Eggerthella lenta AB8n2 spent medium versus uninoculated defined medium with 1 mM acetate

Strain AB8n2 of Eggerthella lenta was grown without oxygen in defined EDM1 medium containing 1 mM acetate. After 50 h its culture supernatant was compared with uninoculated medium from the same incubation, by HILIC LC-MS in negative mode. This bacterium relies on acetate for carbon and on arginine catabolism for energy, rather than on sugars.

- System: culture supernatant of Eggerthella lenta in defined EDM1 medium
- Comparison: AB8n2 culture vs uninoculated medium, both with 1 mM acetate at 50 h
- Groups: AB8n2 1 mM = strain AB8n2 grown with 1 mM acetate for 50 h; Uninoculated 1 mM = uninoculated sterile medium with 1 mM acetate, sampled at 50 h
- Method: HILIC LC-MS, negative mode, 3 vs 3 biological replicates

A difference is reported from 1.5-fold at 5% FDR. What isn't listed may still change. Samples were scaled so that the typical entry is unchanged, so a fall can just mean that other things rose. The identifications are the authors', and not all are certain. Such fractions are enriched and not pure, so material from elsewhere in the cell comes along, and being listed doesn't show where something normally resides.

Of 56 compounds compared, 17 were higher and 4 lower in “AB8n2 1 mM” than in “Uninoculated 1 mM”.

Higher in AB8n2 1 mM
- Uridine  130x, 3/3 agree
- Ornithine  27x, 3/3 agree
- Thymidine  25x, 3/3 agree
- Indoleacetic acid  15x, 3/3 agree
- Glutamine  14x, 3/3 agree
- Orotic acid  14x, 3/3 agree
- Citrulline  11x, 3/3 agree
- N-Acetylornithine  8.3x, 3/3 agree
- N-Acetyltryptophan  6.9x, 3/3 agree
- Glutamic acid  5.5x, 3/3 agree
- 4,6-Dihydroxypyrimidine  5.2x, 3/3 agree
- Leucinic acid  5x, 3/3 agree
- Threonic acid  4.7x, 3/3 agree
- Phenyllactic acid  3.8x, 3/3 agree
- Lysine  3.2x, 3/3 agree
- Malonic acid  2.6x, 3/3 agree
- Indolelactic acid  1.9x, 3/3 agree

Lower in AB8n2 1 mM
- Pro-Arg  72x, 3/3 agree
- Pantothenic acid  44x, 2/2 agree
- Arginine  29x, 3/3 agree
- Arabinonic acid  4.7x, 3/3 agree

Arginine and Pro-Arg dropped sharply, while citrulline and ornithine, the products of the arginine dihydrolase pathway, increased. Pantothenic acid was depleted. Several aromatic amino-acid products (phenyllactic, indolelactic and indoleacetic acids) and pyrimidine nucleosides were released.